Trypanosoma cruzi Uncharacterized protein (Tc00.1047053510347.29)

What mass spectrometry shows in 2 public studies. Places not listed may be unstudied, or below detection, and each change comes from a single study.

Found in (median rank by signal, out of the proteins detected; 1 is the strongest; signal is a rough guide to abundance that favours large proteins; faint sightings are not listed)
trypomastigotes	rank 310 of 3400 (1 study)
epimastigotes	rank 890 of 7500 (1 study)
cultured cells	rank 560 of 1900 (1 study)
amastigotes	rank 1100 of 4700 (1 study)
cultured cells	rank 1100 of 1900 (1 study)